== INPPL1 (Inositol polyphosphate phosphatase like 1), Bos taurus ==

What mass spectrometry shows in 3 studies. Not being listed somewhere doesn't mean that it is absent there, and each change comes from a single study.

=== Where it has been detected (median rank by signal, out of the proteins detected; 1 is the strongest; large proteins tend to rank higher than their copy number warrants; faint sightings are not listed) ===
- submandibular gland | no. 1700 of 3100 (1 study)
- kidney | no. 3000 of 5200 (1 study)
- myoblasts | no. 3200 of 4800 (1 study)